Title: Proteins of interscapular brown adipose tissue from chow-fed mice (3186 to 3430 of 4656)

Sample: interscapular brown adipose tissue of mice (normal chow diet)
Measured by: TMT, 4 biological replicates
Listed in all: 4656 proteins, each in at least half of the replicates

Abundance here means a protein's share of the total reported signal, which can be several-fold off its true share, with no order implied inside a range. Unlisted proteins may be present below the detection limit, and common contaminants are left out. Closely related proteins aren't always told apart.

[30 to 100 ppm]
gene	protein name
Aak1	AP2-associated protein kinase 1
Aasdhppt	L-aminoadipate-semialdehyde dehydrogenase-phosphopantetheinyl transferase
Abcd1	ATP-binding cassette sub-family D member 1
Abi1	Abl interactor 1
Abraxas2	BRISC complex subunit Abraxas 2
Actn2	Alpha-actinin-2
Acy3	N-acyl-aromatic-L-amino acid amidohydrolase (carboxylate-forming)
Afg2a	ATPase family gene 2 protein homolog A
Agpat1	1-acyl-sn-glycerol-3-phosphate acyltransferase alpha
Akap13	A-kinase anchor protein 13
Akr1e2	1,5-anhydro-D-fructose reductase
Alkbh7	Alpha-ketoglutarate-dependent dioxygenase alkB homolog 7, mitochondrial
Alox12	Polyunsaturated fatty acid lipoxygenase ALOX12
Anapc1	Anaphase-promoting complex subunit 1
Ankrd13a	Ankyrin repeat domain-containing protein 13A
Anp32a	Acidic leucine-rich nuclear phosphoprotein 32 family member A
Appbp2	Amyloid protein-binding protein 2
Arap1	Arf-GAP with Rho-GAP domain, ANK repeat and PH domain-containing protein 1
Arhgap25	Rho GTPase-activating protein 25
Arhgap5	Rho GTPase-activating protein 5
Arih1	E3 ubiquitin-protein ligase ARIH1
Arl6	ADP-ribosylation factor-like protein 6
Arsa	Arylsulfatase A
Asap1	Arf-GAP with SH3 domain, ANK repeat and PH domain-containing protein 1
Aspg	60 kDa lysophospholipase
Ate1	Arginyl-tRNA--protein transferase 1
Atg3	Ubiquitin-like-conjugating enzyme ATG3
Basp1	Brain acid soluble protein 1
Bclaf1	Bcl-2-associated transcription factor 1
Bfar	Bifunctional apoptosis regulator
Bin1	Myc box-dependent-interacting protein 1
Bnip3	BCL2/adenovirus E1B 19 kDa protein-interacting protein 3
Bop1	Ribosome biogenesis protein BOP1
Brd2	Bromodomain-containing protein 2
Bud31	Protein BUD31 homolog
Card19	Caspase recruitment domain-containing protein 19
Casp3	Caspase-3
Casq1	Calsequestrin-1
Cavin3	Caveolae-associated protein 3
Cd59b	CD59B glycoprotein
Cd93	Complement component C1q receptor
Ciao3	Cytosolic iron-sulfur assembly component 3
Clec10a	C-type lectin domain family 10 member A
Clptm1l	Lipid scramblase CLPTM1L
Cma1	Chymase
Cmas	N-acylneuraminate cytidylyltransferase
Cmtr1	Cap-specific mRNA (nucleoside-2'-O-)-methyltransferase 1
Cnnm2	Metal transporter CNNM2
Cnpy2	Protein canopy homolog 2
Cog5	Conserved oligomeric Golgi complex subunit 5
Col6a6	Collagen alpha-6(VI) chain
Cope	Coatomer subunit epsilon
Cops5	COP9 signalosome complex subunit 5
Cpb2	Carboxypeptidase B2
Cpn2	Carboxypeptidase N subunit 2
Cryzl2	Quinone oxidoreductase-like protein 2
Csnk1a1	Casein kinase I isoform alpha
Csnk2a2	Casein kinase II subunit alpha'
Cstf1	Cleavage stimulation factor subunit 1
Cstf3	Cleavage stimulation factor subunit 3
Ctsc	Dipeptidyl peptidase 1
Cybc1	Cytochrome b-245 chaperone 1
Cyfip2	Cytoplasmic FMR1-interacting protein 2
Daam1	Disheveled-associated activator of morphogenesis 1
Dcaf11	DDB1- and CUL4-associated factor 11
Ddx28	Probable ATP-dependent RNA helicase DDX28
Decr2	Peroxisomal 2,4-dienoyl-CoA reductase [(3E)-enoyl-CoA-producing]
Denr	Density-regulated protein
Deptor	DEP domain-containing mTOR-interacting protein
Dgat1	Diacylglycerol O-acyltransferase 1
Dhps	Deoxyhypusine synthase
Dhx16	G3X8X0_MOUSE DEAH (Asp-Glu-Ala-His) box polypeptide 16, isoform CRA_a
Dnajc10	DnaJ homolog subfamily C member 10
Dnttip2	Deoxynucleotidyltransferase terminal-interacting protein 2
Dtymk	Thymidylate kinase
Edc4	Enhancer of mRNA-decapping protein 4
Efemp1	EGF-containing fibulin-like extracellular matrix protein 1
Elp3	Elongator complex protein 3
Elp6	Elongator complex protein 6
Emilin2	EMILIN-2
Epg5	Ectopic P granules protein 5 homolog
Epm2aip1	EPM2A-interacting protein 1
Etfrf1	Electron transfer flavoprotein regulatory factor 1
Exoc6b	Exocyst complex component 6B
Faf1	FAS-associated factor 1
Fam114a2	Protein FAM114A2
Fbln2	Fibulin-2
Fbxo30	F-box only protein 30
Folr2	Folate receptor beta
Fto	Alpha-ketoglutarate-dependent dioxygenase FTO
Fuom	Fucose mutarotase
Fxr1	RNA-binding protein FXR1
G3bp1	Ras GTPase-activating protein-binding protein 1
Gamt	Guanidinoacetate N-methyltransferase
Gclc	Glutamate--cysteine ligase catalytic subunit
Gigyf1	GRB10-interacting GYF protein 1
Gnl1	Guanine nucleotide-binding protein-like 1
Gpat4	Glycerol-3-phosphate acyltransferase 4
Gpc4	Glypican-4
Gpkow	G-patch domain and KOW motifs-containing protein
Grk2	Beta-adrenergic receptor kinase 1
Gsk3a	Glycogen synthase kinase-3 alpha
Gstm7	Glutathione S-transferase Mu 7
Herc4	Probable E3 ubiquitin-protein ligase HERC4
Hnrnpa1	Heterogeneous nuclear ribonucleoprotein A1
Hsd17b7	3-keto-steroid reductase/17-beta-hydroxysteroid dehydrogenase 7
Idi1	Isopentenyl-diphosphate Delta-isomerase 1
Igtp	Immunity-related GTPase family M protein 3
Impdh1	Inosine-5'-monophosphate dehydrogenase 1
Ints7	Integrator complex subunit 7
Itga2b	Integrin alpha-IIb
Itga5	Integrin alpha-5
Ivns1abp	Influenza virus NS1A-binding protein homolog
Kank1	KN motif and ankyrin repeat domains 1
Kcnb1	Potassium voltage-gated channel subfamily B member 1
Keap1	Kelch-like ECH-associated protein 1
Kpna4	Importin subunit alpha-3
Las1l	Ribosomal biogenesis protein LAS1L
Ldb3	LIM domain-binding protein 3
Lsp1	Lymphocyte-specific protein 1
Lyrm4	LYR motif-containing protein 4
Lyve1	Lymphatic vessel endothelial hyaluronic acid receptor 1
Man1a1	Mannosyl-oligosaccharide 1,2-alpha-mannosidase IA
Map2k6	Dual specificity mitogen-activated protein kinase kinase 6
Mapk8ip3	C-Jun-amino-terminal kinase-interacting protein 3
Mcu	Calcium uniporter protein, mitochondrial
Mettl2	tRNA N(3)-cytidine methyltransferase METTL2
Mgme1	Mitochondrial genome maintenance exonuclease 1
Mgmt	Methylated-DNA--protein-cysteine methyltransferase
Mre11	Double-strand break repair protein MRE11
Mrpl32	Large ribosomal subunit protein bL32m
Mrpl53	Large ribosomal subunit protein mL53
Mrps18a	Large ribosomal subunit protein mL66
Mrps18b	Small ribosomal subunit protein mS40
Mrps18c	Small ribosomal subunit protein bS18m
Mtcl2	Microtubule cross-linking factor 2
Mtmr12	Myotubularin-related protein 12
Mtnd1	NADH-ubiquinone oxidoreductase chain 1
Mup17	Major urinary protein 17
Mvk	Mevalonate kinase
Myh7	Myosin-7
Nbeal1	E9PV03_MOUSE Protein Nbeal1
Nck2	Cytoplasmic protein NCK2
Nfx1	Transcriptional repressor NF-X1
Nfyc	Nuclear transcription factor Y subunit gamma
Npr3	Atrial natriuretic peptide receptor 3
Nrbp2	Nuclear receptor-binding protein 2
Nsun4	5-cytosine rRNA methyltransferase NSUN4
Nudt8	Mitochondrial coenzyme A diphosphatase NUDT8
Nup37	Nucleoporin Nup37
Oat	Ornithine aminotransferase, mitochondrial
Odr4	Protein odr-4 homolog
Pdcl	Phosducin-like protein
Phlda3	Pleckstrin homology-like domain family A member 3
Phykpl	5-phosphohydroxy-L-lysine phospho-lyase
Pigt	GPI-anchor transamidase component PIGT
Plxnb2	Plexin-B2
Pm20d1	N-fatty-acyl-amino acid synthase/hydrolase PM20D1
Pnpla7	Patatin-like phospholipase domain-containing protein 7
Ppih	Peptidyl-prolyl cis-trans isomerase H
Ppp1r18	Phostensin
Prpf3	U4/U6 small nuclear ribonucleoprotein Prp3
Psma2	Proteasome subunit alpha type-2
Psmd9	26S proteasome non-ATPase regulatory subunit 9
Ptdss2	Phosphatidylserine synthase 2
Q6PIU9	Uncharacterized protein FLJ45252 homolog
Q99KU6	Bombesin receptor-activated protein C6orf89 homolog
R3hcc1	R3H and coiled-coil domain-containing protein 1
Rab34	Ras-related protein Rab-34
Rae1	mRNA export factor
Rbbp6	E3 ubiquitin-protein ligase RBBP6
Rbbp7	Histone-binding protein RBBP7
Rbm22	Pre-mRNA-splicing factor RBM22
Rbm27	RNA-binding protein 27
Rbm6	S4R1W5_MOUSE Protein Rbm6
Rcor3	REST corepressor 3
Renbp	N-acylglucosamine 2-epimerase
Reps1	RalBP1-associated Eps domain-containing protein 1
Rftn1	Raftlin
Rhoa	Transforming protein RhoA
Ric8a	Chaperone Ric-8A
Rnase4	Ribonuclease 4
Rnf123	E3 ubiquitin-protein ligase RNF123
Rpl15	Large ribosomal subunit protein eL15
Rrp12	RRP12-like protein
RtcA	RNA 3'-terminal phosphate cyclase
S100a4	Protein S100-A4
Saa4	Serum amyloid A-4 protein
Sarnp	SAP domain-containing ribonucleoprotein
Saysd1	SAYSvFN domain-containing protein 1
Scarb2	Lysosome membrane protein 2
Sec24d	Q6NXL1_MOUSE Protein Sec24d
Sec61a1	Protein transport protein Sec61 subunit alpha isoform 1
Serpinb6b	O08804_MOUSE NK13
Sf3b6	Splicing factor 3B subunit 6
Shoc2	Leucine-rich repeat protein SHOC-2
Sidt2	SID1 transmembrane family member 2
Slc1a3	Excitatory amino acid transporter 1
Slc44a2	Choline transporter-like protein 2
Slirp	SRA stem-loop-interacting RNA-binding protein, mitochondrial
Slmap	Sarcolemmal membrane-associated protein
Smarca2	SWI/SNF-related matrix-associated actin-dependent regulator of chromatin subfamily A member 2
Snca	Alpha-synuclein
Snrpb2	U2 small nuclear ribonucleoprotein B''
Sparc	SPARC
Spcs2	Signal peptidase complex subunit 2
Srbd1	S1 RNA-binding domain-containing protein 1
Stat2	E9QJX9_MOUSE Signal transducer and activator of transcription
Stau2	Double-stranded RNA-binding protein Staufen homolog 2
Stx5	Syntaxin-5
Stx7	Syntaxin-7
Tbk1	Serine/threonine-protein kinase TBK1
Tcaf2	TRPM8 channel-associated factor 2
Tcirg1	Q9JHF5_MOUSE A3 subunit of vacuolar-adenosine triphosphatase
Tex2	Testis-expressed protein 2
Tgfb1i1	Transforming growth factor beta-1-induced transcript 1 protein
Thbs3	Thrombospondin-3
Timm17b	Mitochondrial import inner membrane translocase subunit Tim17-B
Tmem126b	Complex I assembly factor TMEM126B, mitochondrial
Tmem260	Protein O-mannosyl-transferase TMEM260
Tollip	Toll-interacting protein
Tomm34	Mitochondrial import receptor subunit TOM34
Tpm1	Tropomyosin alpha-1 chain
Trim56	E3 ubiquitin-protein ligase TRIM56
Trip6	Thyroid receptor-interacting protein 6
Tubg1	Tubulin gamma-1 chain
Ubac2	Ubiquitin-associated domain-containing protein 2
Ube2k	Ubiquitin-conjugating enzyme E2 K
Ublcp1	Ubiquitin-like domain-containing CTD phosphatase 1
Uchl3	Ubiquitin carboxyl-terminal hydrolase isozyme L3
Uqcc1	Ubiquinol-cytochrome c reductase complex assembly factor 1
Uros	Uroporphyrinogen-III synthase
Usp39	Ubiquitin carboxyl-terminal hydrolase 39
Vcan	Versican core protein
Vcpip1	Deubiquitinating protein VCPIP1
Vma22	Vacuolar ATPase assembly protein VMA22
Vps51	Vacuolar protein sorting-associated protein 51 homolog
Vps52	Vacuolar protein sorting-associated protein 52 homolog
Wasl	Actin nucleation-promoting factor WASL
Wdr41	WD repeat-containing protein 41
Wdr5	WD repeat-containing protein 5
Ybx2	B2RUF0_MOUSE Y box protein 2
Zc3h15	Zinc finger CCCH domain-containing protein 15
Zmym2	Zinc finger MYM-type protein 2
Zng1	Zinc-regulated GTPase metalloprotein activator 1